**PSMB10 (Proteasome subunit beta), Canis lupus**

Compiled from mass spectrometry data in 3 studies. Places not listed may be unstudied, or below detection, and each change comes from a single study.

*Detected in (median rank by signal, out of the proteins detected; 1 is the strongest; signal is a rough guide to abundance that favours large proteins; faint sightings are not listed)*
mammary tumor; no. 1100 of 2000 (1 study)
endothelial colony-forming cells; no. 4000 of 7200 (1 study)

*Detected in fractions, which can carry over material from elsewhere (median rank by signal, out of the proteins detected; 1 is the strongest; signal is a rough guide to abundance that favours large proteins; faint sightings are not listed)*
duodenum, mucus; no. 500 of 3300 (1 study)
jejunum, mucus; no. 680 of 3500 (1 study)
ileum, mucus; no. 740 of 3100 (1 study)
proximal colon, mucus; no. 820 of 3200 (1 study)
distal colon, mucus; no. 880 of 3600 (1 study)